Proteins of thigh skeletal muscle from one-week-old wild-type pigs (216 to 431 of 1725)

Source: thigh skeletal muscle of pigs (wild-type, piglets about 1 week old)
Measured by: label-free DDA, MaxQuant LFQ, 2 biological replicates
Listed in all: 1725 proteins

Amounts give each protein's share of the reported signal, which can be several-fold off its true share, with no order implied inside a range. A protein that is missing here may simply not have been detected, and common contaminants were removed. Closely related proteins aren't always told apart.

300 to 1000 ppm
Aldo-keto reductase family 1 member B1 (AKR1B1); 60S acidic ribosomal protein P2 (NP_001231795.1); Small muscular protein (SMPX); calmodulin (XP_003125211.1); mitochondrial 2-oxoglutarate/malate carrier protein isoform X1 (XP_020923425.1); adenylosuccinate synthetase isozyme 1 isoform X1 (XP_020937155.1).

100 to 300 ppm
Long-chain specific acyl-CoA dehydrogenase, mitochondrial (ACADL); Medium-chain specific acyl-CoA dehydrogenase, mitochondrial (ACADM); Apolipoprotein A-IV (APOA4); ATP synthase F(0) complex subunit e, mitochondrial (ATP5ME); Complement C3 (C3); Calreticulin (CALR); Catalase (CAT); Caveolin-1 (CAV1).
Cofilin-1 (CFL1); Cytochrome c oxidase subunit 5B, mitochondrial (COX5B); Acyl-CoA-binding protein (DBI); Decorin (DCN); Dihydrolipoyllysine-residue succinyltransferase component of 2-oxoglutarate dehydrogenase complex, mitochondrial (DLST); Elongation factor 1-beta (EEF1B); Fatty acid-binding protein, adipocyte (FABP4); Rab GDP dissociation inhibitor beta (GDI2).
Haptoglobin (HP); Hemopexin (HPX); Endoplasmin (HSP90B1); Cytosol aminopeptidase (LAP3); LIM and cysteine-rich domains protein 1 (LMCD1); Macrophage migration inhibitory factor (MIF); Moesin (MSN); Myosin light polypeptide 6 (MYL6).
Nucleoside diphosphate kinase B (NME2); peptidyl-prolyl cis-trans isomerase FKBP1A (NP_001033089.1); myozenin-2 (NP_001038058.1); F-actin-capping protein subunit alpha-2 (NP_001090924.1); cytochrome c oxidase subunit NDUFA4 (NP_001090937.1); cytochrome c oxidase subunit 6C (NP_001090942.2); eukaryotic initiation factor 4A-II (NP_001093665.1); 60S ribosomal protein L7 (NP_001106688.1).
protein unc-45 homolog B (NP_001106913.1); basigin precursor (NP_001116558.1); tenascin-X precursor (NP_001116676.1); fascin (NP_001139772.1); fructose-1,6-bisphosphatase isozyme 2 (NP_001161104.2); 3-ketoacyl-CoA thiolase, mitochondrial (NP_001161110.1); T-complex protein 1 subunit beta (NP_001163991.1); T-complex protein 1 subunit eta (NP_001163993.1).
ubiquinol-cytochrome c reductase binding protein (NP_001172101.1); enoyl-CoA hydratase, mitochondrial (NP_001177104.1); NADH dehydrogenase (NP_001177126.1); 2,4-dienoyl-CoA reductase, mitochondrial (NP_001177161.2); hydroxysteroid dehydrogenase-like protein 2 (NP_001183950.1); 40S ribosomal protein S4, X isoform (NP_001191212.1); O-acetyl-ADP-ribose deacetylase MACROD1 (NP_001191699.1); periostin isoform 1 precursor (NP_001193276.1).
alpha-actinin-1 (NP_001229990.1); 60S ribosomal protein L13 (NP_001230274.1); T-complex protein 1 subunit alpha (NP_001230356.1); prohibitin-2 (NP_001230485.1); fibrinogen beta chain precursor (NP_001231042.1); ATP synthase subunit g, mitochondrial (NP_001231066.1); peptidyl-prolyl cis-trans isomerase FKBP3 (NP_001231086.1); T-complex protein 1 subunit gamma (NP_001231109.1).
importin-5 (NP_001231230.1); fibrinogen gamma chain precursor (NP_001231453.1); thioredoxin-dependent peroxide reductase, mitochondrial (NP_001231460.1); cytoskeleton-associated protein 4 (NP_001231560.1); 40S ribosomal protein S13 (NP_001231758.1); NADH dehydrogenase (NP_001231917.1); enoyl-CoA delta isomerase 1, mitochondrial (NP_001272902.1); dihydrolipoyllysine-residue acetyltransferase component of pyruvate dehydrogenase complex, mitochondrial precursor (NP_999159.1).
superoxide dismutase (NP_999292.2); Serine/threonine-protein phosphatase PP1-beta catalytic subunit (PPP1CB); Serine/threonine-protein phosphatase 2A 65 kDa regulatory subunit A alpha isoform (PPP2R1A); Ribonuclease inhibitor (RNH1); Large ribosomal subunit protein eL22 (RPL22); Large ribosomal subunit protein eL27 (RPL27); Large ribosomal subunit protein uL3 (RPL3); Large ribosomal subunit protein eL6 (RPL6).
Large ribosomal subunit protein uL10 (RPLP0); Large ribosomal subunit protein P1 (RPLP1); Small ribosomal subunit protein uS9 (RPS16); Small ribosomal subunit protein uS3 (RPS3); Succinate dehydrogenase [ubiquinone] iron-sulfur subunit, mitochondrial (SDHB); Alpha-1-antitrypsin (SERPINA1); Superoxide dismutase [Cu-Zn] (SOD1); Succinate--CoA ligase [ADP/GDP-forming] subunit alpha, mitochondrial (SUCLG1).
Thymosin beta-4 (TMSB4); Translationally-controlled tumor protein (TPT1); Ubiquitin-conjugating enzyme E2 D2 (UBE2D2); Non-selective voltage-gated ion channel VDAC3 (VDAC3); short/branched chain specific acyl-CoA dehydrogenase, mitochondrial (XP_001926332.2); synaptopodin 2-like protein isoform X1 (XP_001928618.3); beta-taxilin isoform X1 (XP_003121223.2); NADH dehydrogenase (XP_003122486.1).
lamin-B1 (XP_003123930.2); poly(rC)-binding protein 1 (XP_003125105.1); T-complex protein 1 subunit delta (XP_003125148.1); leucine-rich PPR motif-containing protein, mitochondrial (XP_003125231.4); cytochrome c1, heme protein, mitochondrial (XP_003125491.1); synaptophysin-like protein 2 isoform X2 (XP_003125917.1); NADH dehydrogenase (XP_003126608.2); nuclear transport factor 2 (XP_003126970.2).
cytochrome b-c1 complex subunit Rieske, mitochondrial (XP_003127050.1); plasminogen activator inhibitor 1 RNA-binding protein isoform X4 (XP_003127982.1); 40S ribosomal protein S8 (XP_003128108.1); electron transfer flavoprotein-ubiquinone oxidoreductase, mitochondrial isoform X1 (XP_003129051.1); annexin A5 (XP_003129266.2); fibromodulin (XP_003130153.1); importin subunit beta-1 (XP_003131576.3); NADH dehydrogenase (XP_003133833.1).
3-hydroxyacyl-CoA dehydrogenase type-2 isoform X1 (XP_003135175.1); biglycan isoform X2 (XP_003135523.1); isocitrate dehydrogenase (XP_003135546.1); stress-induced-phosphoprotein 1 (XP_003353842.1); lamin-B2 (XP_003354039.2); ATP synthase F(0) complex subunit B1, mitochondrial (XP_003355292.1); vitamin D-binding protein (XP_003357019.1); T-complex protein 1 subunit theta (XP_003358947.2).
ES1 protein homolog, mitochondrial (XP_003359054.1); protein phosphatase 1 regulatory subunit 3A (XP_003360205.2); glycerol-3-phosphate phosphatase (XP_003481157.2); hsc70-interacting protein (XP_003481579.1); heterogeneous nuclear ribonucleoprotein M isoform X1 (XP_005654810.2); 60S ribosomal protein L8 (XP_005655354.1); F-actin-capping protein subunit beta isoform X2 (XP_005656086.1); acyl carrier protein, mitochondrial isoform X1 (XP_005656819.2).
60S ribosomal protein L4 (XP_005659919.2); 60S ribosomal protein L12 (XP_005660499.1); histidine triad nucleotide-binding protein 1 (XP_005661680.1); heat shock 70 kDa protein 4 (XP_005661711.1); matrin-3 isoform X1 (XP_005661764.1); T-complex protein 1 subunit zeta (XP_005662075.1); asporin isoform X1 (XP_005662305.1); 40S ribosomal protein S7 (XP_005662840.1).
NADH dehydrogenase (XP_005663224.1); nestin (XP_005663322.1); tropomodulin-4 isoform X1 (XP_005663515.1); heterogeneous nuclear ribonucleoprotein A1 isoform X2 (XP_005663912.1); acetyl-CoA acetyltransferase, mitochondrial isoform X1 (XP_005667358.1); zinc finger and BTB domain-containing protein 38 isoform X1 (XP_005669952.1); short-chain specific acyl-CoA dehydrogenase, mitochondrial isoform X1 (XP_005670765.1); catechol O-methyltransferase isoform X1 (XP_005670994.1).
GMP reductase 1 isoform X1 (XP_013832904.1); serpin A3-8 (XP_013833854.1); kelch-like protein 40 (XP_013836978.2); nucleophosmin (XP_013846116.1); perilipin-2 isoform X3 (XP_013848978.1); dysferlin (XP_013851496.2); EH domain-containing protein 2 (XP_013854004.1); ATP-dependent RNA helicase A isoform X1 (XP_020919438.1).
usherin (XP_020919951.1); atypical kinase COQ8A, mitochondrial (XP_020920078.1); talin-1 isoform X5 (XP_020921358.1); rho GDP-dissociation inhibitor 1 isoform X2 (XP_020921798.1); tropomodulin-1 (XP_020922018.1); protein disulfide-isomerase (XP_020922086.1); collagen alpha-1(XV) chain (XP_020922253.1); muscle-related coiled-coil protein (XP_020922357.1).
prohibitin (XP_020922794.1); complement component 1 Q subcomponent-binding protein, mitochondrial (XP_020923404.1); inter-alpha-trypsin inhibitor heavy chain H4 isoform X10 (XP_020924177.1); laminin subunit beta-2 (XP_020926319.1); 60S ribosomal protein L7a (XP_020926795.1); ATP synthase-coupling factor 6, mitochondrial (XP_020927108.1); GTP-binding nuclear protein Ran (XP_020928360.1); BAG family molecular chaperone regulator 3 (XP_020929117.1).
dihydropyrimidinase-related protein 2 isoform X2 (XP_020929234.1); nucleolin isoform X2 (XP_020930619.1); heterogeneous nuclear ribonucleoprotein A3 isoform X5 (XP_020930797.1); T-complex protein 1 subunit epsilon isoform X1 (XP_020932224.1); ADP-ribosylation factor 1 isoform X3 (XP_020932909.1); isocitrate dehydrogenase (XP_020932991.1); carnitine O-acetyltransferase isoform X1 (XP_020933449.1); 60S ribosomal protein L17 isoform X1 (XP_020933514.1).
histone H2A.V (XP_020934317.1); apoptosis-inducing factor 1, mitochondrial isoform X1 (XP_020935134.1); ubiquitin-like modifier-activating enzyme 1 (XP_020936016.1); filamin-A isoform X10 (XP_020936397.1); cytoplasmic dynein 1 heavy chain 1 (XP_020937243.1); myozenin-3 isoform X2 (XP_020937987.1); glutathione S-transferase P-like isoform X3 (XP_020938403.1); EH domain-containing protein 1 (XP_020938530.1).
perilipin-4 isoform X3 (XP_020939716.1); heterogeneous nuclear ribonucleoprotein H isoform X8 (XP_020939991.1); PDZ and LIM domain protein 7 isoform X11 (XP_020940050.1); 40S ribosomal protein S14 (XP_020940687.1); protein kinase C and casein kinase substrate in neurons protein 3 (XP_020940888.1); histone-lysine N-methyltransferase SMYD1 isoform X1 (XP_020941276.1); UTP--glucose-1-phosphate uridylyltransferase isoform X1 (XP_020941497.1); protein NipSnap homolog 2 (XP_020942022.1).
40S ribosomal protein S2 (XP_020942455.1); NADH dehydrogenase (XP_020942457.1); 14-3-3 protein theta (XP_020943521.1); 60S ribosomal protein L30 isoform X1 (XP_020944244.1); 14-3-3 protein zeta/delta isoform X1 (XP_020944416.1); transgelin-2 (XP_020945244.1); pre-B-cell leukemia transcription factor-interacting protein 1 (XP_020945400.1); carnitine O-palmitoyltransferase 1, muscle isoform isoform X1 (XP_020946854.1).
probable ATP-dependent RNA helicase DDX17, partial (XP_020947146.1); myristoylated alanine-rich C-kinase substrate (XP_020947160.1); nascent polypeptide-associated complex subunit alpha isoform X1 (XP_020947462.1); alpha-2-macroglobulin isoform X2 (XP_020948035.1); 60S ribosomal protein L18 (XP_020950359.1); splicing factor, proline- and glutamine-rich isoform X1 (XP_020951556.1); adenylyl cyclase-associated protein 1 isoform X3 (XP_020951665.1); peroxiredoxin-1 (XP_020952403.1).
nuclease-sensitive element-binding protein 1 (XP_020952581.1); 60S ribosomal protein L10a isoform X1 (XP_020953511.1); synemin (XP_020954007.1); spectrin beta chain, erythrocytic (XP_020955035.1); serpin A3-8 (XP_020955331.1); histone H1.5 (XP_020955494.1); synaptopodin-2 isoform X1 (XP_020956357.1); fibrinogen alpha chain isoform X1 (XP_020957142.1).
nidogen-2 isoform X1 (XP_020957573.1); voltage-dependent calcium channel subunit alpha-2/delta-1 isoform X17 (XP_020957888.1).